## DPY19L1 – Protein C-mannosyl-transferase DPY19L1 in Homo sapiens (entries 1 to 222 of 444)

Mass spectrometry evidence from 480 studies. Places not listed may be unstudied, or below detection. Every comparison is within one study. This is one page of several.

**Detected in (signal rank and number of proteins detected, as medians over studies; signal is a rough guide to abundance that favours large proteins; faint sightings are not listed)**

NUGC-4 cells	#430 of 2300 (1 study)
right atrium	#700 of 5300 (1 study)
colon cancer cells	#810 of 6100 (1 study)
LGG275 astrocytoma cells	#770 of 5300 (1 study)
NCI-H660 cells	#1200 of 9500 (1 study)
left atrium	#990 of 5300 (1 study)
NLF cells	#980 of 3600 (1 study)
articular chondrocytes	#1400 of 7200 (1 study)
JJN-3 cells	#1600 of 8400 (1 study)
MKN45 cells	#890 of 2400 (1 study)
patient-derived tumoroids	#1600 of 6600 (1 study)
H441 cells	#1700 of 7600 (3 studies, 1600 to 1900)
colorectal cancer organoid cells	#1300 of 4700 (2 studies, 1300 to 1400)
patient-derived glioblastoma cells	#1300 of 4100 (1 study)
iPSC-derived endothelial cells	#1600 of 6700 (1 study)
cortical organoids	#1400 of 4800 (3 studies, 1200 to 3200)
glioma stem cells	#1700 of 7000 (3 studies, 1600 to 2000)
KM12 cells	#1700 of 6700 (1 study)
GSC456 glioblastoma stem cells	#1800 of 7000 (1 study)
diffuse intrinsic pontine glioma cells	#1400 of 3800 (1 study)
HPAF-II cells	#1600 of 4900 (1 study)
blood outgrowth endothelial cells	#2100 of 8300 (1 study)
white matter	#2000 of 6900 (1 study)
liver endothelial cells	#2200 of 8400 (1 study)
OE33 cells	#1600 of 4600 (2 studies, 1100 to 2100)
Calu-3 cells (Homo sapiens with Severe acute respiratory syndrome coronavirus 2)	#2100 of 7400 (4 studies, 1000 to 2900)
AsPC-1 cells	#1800 of 5300 (2 studies)
lung tumor	#2000 of 6600 (3 studies, 2000 to 2600)
Calu-3 cells	#2200 of 7400 (2 studies, 1800 to 2600)
GAMG cells	#2100 of 7000 (2 studies, 2000 to 2200)
brain microvascular endothelial cells	#1900 of 5300 (3 studies, 1100 to 2600)
cardiac endothelial cells	#2300 of 8400 (1 study)
aortic endothelial cells	#2400 of 8600 (1 study)
left ventricle	#2000 of 6100 (2 studies, 940 to 3100)
Panc-1 cells	#2100 of 6600 (5 studies, 1300 to 4100)
kidney endothelial cells	#2400 of 8500 (1 study)
endothelial colony forming cells	#2400 of 8300 (1 study)
HCCLM3 cells	#2000 of 5800 (1 study)
bladder cancer cell lines	#1900 of 4900 (1 study)
NCI-H1975 cells	#2000 of 5500 (2 studies, 1800 to 2300)
HT-1080 cells	#2500 of 8500 (2 studies, 2000 to 3000)
differentiated neurons	#1600 of 3200 (1 study)
brain endothelial cells	#2500 of 8500 (1 study)
liver sinusoidal endothelial cells	#2300 of 6800 (1 study)
platelets	#1700 of 3500 (3 studies, 1400 to 2700)
MDA-MB-231-LM2 cells	#2100 of 5600 (1 study)
embryoid bodies	#2400 of 7200 (1 study)
lung endothelial cells	#2600 of 8500 (1 study)
A549 cells (Homo sapiens with Severe acute respiratory syndrome coronavirus 2)	#1500 of 2900 (1 study)
neural stem cells	#2600 of 8400 (2 studies, 2500 to 2800)
A673 cells	#2300 of 6300 (1 study)
temporal artery	#1900 of 4200 (1 study)
proximal tubular epithelial cells	#2400 of 6400 (1 study)
H4 cells	#2100 of 5100 (1 study)
anterior lens capsule	#2200 of 5500 (1 study)
dermal fibroblasts	#2300 of 5800 (6 studies, 1700 to 3500)
HUVEC	#2500 of 6500 (5 studies, 1700 to 3900)
MO3.13 cells	#1700 of 3200 (1 study)
colorectal adenoma	#2200 of 5200 (2 studies, 1200 to 3300)
A549 cells (Homo sapiens with Influenza A virus)	#2900 of 8600 (3 studies, 2700 to 3100)
ERα-CALUX cells	#2200 of 4700 (1 study)
foreskin fibroblasts	#2700 of 7200 (1 study)
aortic smooth muscle cells	#2300 of 5300 (1 study)
blood platelets	#2000 of 4100 (1 study)
SaOS-2 cells	#2600 of 7000 (1 study)
HSMM-C3 cells	#2000 of 4100 (1 study)
D283 Med cells	#3100 of 9600 (1 study)
JHOC-5 cells	#2600 of 6900 (2 studies, 2100 to 3200)
HPAC cells	#2500 of 6100 (1 study)
meningioma	#1500 of 2100 (1 study)
glioblastoma stem cells	#1600 of 2500 (1 study)
meninges	#1600 of 2400 (1 study)
A549-ACE2 cells (Homo sapiens with Severe acute respiratory syndrome-related coronavirus)	#2500 of 5700 (1 study)
cholangiocytes	#2900 of 7500 (1 study)
coronary artery endothelial cells	#2300 of 4800 (1 study)
HEL cells	#2500 of 5500 (1 study)
cerebral organoids	#2800 of 7200 (2 studies, 2500 to 3100)
Flp-In T-REx 293 cells	#3100 of 8300 (1 study)
MDA-MB-231 cells	#3000 of 7700 (7 studies, 1900 to 5200)
induced hepatocytes	#2600 of 5900 (1 study)
glioblastoma primary cells	#1900 of 3200 (1 study)
A549-ACE2 cells	#2600 of 6000 (2 studies, 2600 to 2700)
bile duct	#2300 of 4600 (1 study)
OPM-2 cells	#3100 of 8100 (1 study)
A549 cells (Homo sapiens with Human adenovirus C serotype 5)	#2600 of 5600 (1 study)
A549-ACE2 cells (Homo sapiens with Severe acute respiratory syndrome coronavirus 2)	#2700 of 6000 (2 studies)
lung microvascular endothelial cells	#2400 of 4600 (1 study)
craniopharyngioma	#2500 of 5300 (1 study)
NCI-H929 cells	#3200 of 8500 (1 study)
A549-hACE2 cells	#2900 of 6700 (1 study)
ARPE-19 cells	#2800 of 6600 (2 studies, 2000 to 3700)
THP-1 cells	#2700 of 6000 (3 studies, 2500 to 3000)
gingival fibroblasts (Homo sapiens with Human alphaherpesvirus 1)	#2500 of 5200 (1 study)
A549-hACE2 cells (Homo sapiens with Severe acute respiratory syndrome coronavirus 2)	#2900 of 6700 (1 study)
occipital artery	#2300 of 4200 (1 study)
U-87 MG cells	#3000 of 7400 (3 studies, 1600 to 3400)
SH-SY5Y cells	#3100 of 7500 (11 studies, middle half 2400 to 4400)
QH cells	#2100 of 3500 (1 study)
BLM cells	#3100 of 7700 (1 study)
NALM-6 cells	#3200 of 8100 (1 study)
dermal lymphatic endothelial cells	#2400 of 4600 (1 study)
mesenchymal stem cells	#2100 of 3300 (1 study)
hepatic stellate cells	#2900 of 6400 (1 study)
KGN cells	#2400 of 4600 (2 studies, 2200 to 2700)
skin mast cells	#2000 of 2900 (1 study)
enteroids	#2900 of 6300 (1 study)
IGROV1 cells	#2600 of 5200 (1 study)
coronary artery smooth muscle cells	#2300 of 4000 (1 study)
thoracic aorta	#3000 of 6800 (1 study)
hepatocytes	#2600 of 5100 (3 studies, 2500 to 3000)
MM.1S cells	#2700 of 5400 (6 studies, 1600 to 3600)
endothelial cells	#2400 of 4300 (1 study)
SNU-387 cells	#2900 of 6300 (2 studies, 2800 to 3000)
temporal lobe	#2300 of 3800 (1 study)
adipose tissue mast cells	#2000 of 3000 (1 study)
143B cells	#2500 of 4500 (1 study)
HFF-1 cells (Homo sapiens with Human betaherpesvirus 5)	#2700 of 5100 (1 study)
bone marrow plasma cells	#2600 of 4900 (2 studies, 1600 to 3600)
glioblastoma cells	#3200 of 7200 (3 studies, 2800 to 3900)
HPNE cells	#2600 of 4900 (1 study)
granulosa cells	#2900 of 5700 (1 study)
HL-60 cells	#2900 of 5900 (1 study)
liver	#2600 of 4900 (9 studies, middle half 2600 to 3200)
iPSC-derived astrocytes	#3100 of 6800 (4 studies, 2200 to 4300)
primary hepatocytes	#2800 of 5400 (2 studies, 2300 to 3300)
paraganglioma	#2200 of 3500 (1 study)
cultured cancer cells	#3500 of 8300 (1 study)
HCT116 cells	#3100 of 6700 (14 studies, middle half 2800 to 3400)
U2OS cells	#3300 of 7400 (9 studies, middle half 2600 to 4000)
liver metastasis	#3200 of 7000 (1 study)
THP-1 macrophages	#2900 of 5600 (3 studies, 2100 to 4100)
H226 cells	#2200 of 3100 (1 study)
lentoid bodies	#3600 of 8700 (1 study)
A549 cells	#3100 of 6400 (20 studies, middle half 2600 to 4000)
SW480 cells	#3300 of 7500 (4 studies, 2600 to 3500)
MDA-MB-468 cells	#3500 of 8200 (2 studies, 2300 to 4700)
bone marrow mesenchymal stromal cells	#2700 of 4800 (2 studies, 2200 to 3200)
retinal pigment epithelium	#3300 of 7100 (1 study)
renal proximal tubular epithelial cells (Homo sapiens with BK polyomavirus)	#3400 of 7500 (1 study)
CuFi-5 cells	#2400 of 3700 (1 study)
cardiac organoids	#2800 of 5000 (2 studies, 2300 to 3300)
SNU-C5 cells (Homo sapiens with Escherichia coli)	#3800 of 9100 (1 study)
prostate cancer organoids	#3300 of 7100 (1 study)
DU145 cells	#3100 of 6200 (2 studies, 2000 to 4200)
BT-474 cells	#3500 of 7700 (2 studies, 2200 to 4800)
SK-MEL-28 cells	#4100 of 11000 (1 study)
Ewing sarcoma xenograft tumors (Homo sapiens with Mus musculus)	#3000 of 5600 (1 study)
PC-3 cells	#3500 of 7500 (4 studies, 3000 to 3800)
dermal microvascular endothelial cells	#3300 of 6700 (2 studies, 2500 to 4000)
KYSE-270 cells	#3700 of 8300 (1 study)
cerebellum	#2500 of 3800 (1 study)
skin fibroblasts	#3000 of 5700 (3 studies, 2900 to 4000)
HEK293A cells	#2700 of 4400 (1 study)
SEM cells	#3700 of 8100 (1 study)
SK-N-SH cells (Homo sapiens with Severe acute respiratory syndrome coronavirus 2)	#2800 of 4600 (1 study)
ES-2 cells	#2800 of 4800 (1 study)
PSN1 cells	#3900 of 8900 (1 study)
Huh7 cells (Homo sapiens with MERS coronavirus)	#3400 of 6900 (1 study)
heart	#2700 of 4300 (2 studies, 2400 to 3100)
HFF-1 cells	#3500 of 7200 (2 studies, 2700 to 4200)
BE(2)-C cells	#3600 of 7400 (1 study)
renal proximal tubular epithelial cells	#3600 of 7500 (1 study)
IMR-90 cells	#3600 of 7500 (1 study)
umbilical vein endothelial cells	#3200 of 5900 (3 studies, 2600 to 3700)
CaOV3 cells	#3000 of 5000 (1 study)
temporal cortex	#3100 of 5300 (1 study)
neural progenitor cells	#3600 of 7300 (3 studies, 1800 to 4600)
skin-derived mast cells	#2700 of 4100 (1 study)
Kasumi-1 cells	#2800 of 4500 (1 study)
TIG-3 cells	#3500 of 6700 (1 study)
SW620 cells	#3400 of 6500 (1 study)
Ramos cells	#3500 of 6800 (1 study)
SNU-C5 cells	#3800 of 8000 (1 study)
T24 cells	#3800 of 7700 (2 studies, 2400 to 5100)
N/TERT keratinocytes	#2900 of 4700 (1 study)
MEL202 R625G-DEG cells	#3800 of 7900 (1 study)
SK-BR-3 cells	#3200 of 5600 (1 study)
NCI-H1568 cells	#3600 of 7200 (1 study)
WM239A cells	#3600 of 7200 (1 study)
pancreatic cancer cells	#3600 of 7000 (2 studies, 2400 to 4800)
SK-MEL-2 cells	#3500 of 6600 (1 study)
SU.86.86 cells	#3800 of 7900 (1 study)
1321N1 cells	#4500 of 11000 (1 study)
AC16 cells	#3500 of 6500 (2 studies, 3200 to 3700)
valve interstitial cells	#3800 of 7600 (1 study)
iPSC-derived neural cells	#3900 of 8300 (1 study)
double-positive cells	#3300 of 5800 (1 study)
right atrial appendage	#2700 of 3900 (1 study)
kidney tubular epithelial cells	#4200 of 9200 (1 study)
pancreatic islets	#3000 of 4700 (1 study)
Huh7 cells	#3700 of 7300 (8 studies, middle half 2900 to 4300)
pericytes	#3500 of 6500 (1 study)
DKFZ-BT40 cells	#3300 of 5600 (1 study)
LP-1 cells	#4000 of 8100 (1 study)
cerebral cortex	#3200 of 5200 (2 studies, 2300 to 4100)
HEK293T cells	#3900 of 7600 (10 studies, middle half 3200 to 4600)
Ishikawa cells	#3300 of 5400 (2 studies, 1800 to 4700)
blood neutrophils	#3200 of 5000 (1 study)
pleura	#3300 of 5500 (1 study)
neurons	#3400 of 5800 (1 study)
RH36 cells	#2900 of 4300 (1 study)
cervical squamous cell carcinoma cells	#3600 of 6300 (1 study)
H460 cells	#3700 of 6500 (1 study)
iPSC-derived astrocytes (Homo sapiens with JC polyomavirus)	#3900 of 7600 (1 study)
synovial fibroblasts	#3500 of 6000 (1 study)
kidney organoids	#3000 of 4200 (1 study)
synovial membrane	#3800 of 7000 (1 study)
SK-OV-3 cells	#3200 of 4900 (1 study)
HEK293 cells	#4000 of 7600 (16 studies, middle half 3400 to 4200)
placenta barrier model	#3800 of 7000 (1 study)
gastric cancer cell lines	#4000 of 7500 (1 study)
NCI-H2030 cells	#3500 of 5600 (2 studies, 2800 to 4100)
SK-N-BE(2) cells	#3600 of 6000 (1 study)
myocardium	#3600 of 6000 (1 study)
hESC-derived organoids	#3900 of 7200 (1 study)
organotypic epidermis	#3800 of 6700 (1 study)
T-REx-293 cells	#3900 of 7100 (2 studies, 3400 to 4400)
Caco-2 cells (Homo sapiens with Severe acute respiratory syndrome coronavirus 2)	#4000 of 7400 (1 study)
intestinal epithelial cell monolayers	#3500 of 5500 (1 study)
peripheral blood mononuclear cells	#3800 of 6600 (1 study)
A2780 cells	#3300 of 4900 (1 study)
medulloblastoma	#4100 of 7700 (2 studies, 3600 to 4600)